LOC100811958, Prohibitin, Glycine max [C6TAY3]

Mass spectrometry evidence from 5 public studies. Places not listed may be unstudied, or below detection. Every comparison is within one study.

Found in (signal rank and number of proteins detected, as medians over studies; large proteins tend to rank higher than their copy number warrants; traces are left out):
radicle — #1100 of 3100 (1 study)
alternative protein food — #1600 of 4300 (1 study)
root — #2200 of 5500 (1 study)
seed — #2000 of 3500 (1 study)
leaf — #3300 of 7200 (1 study)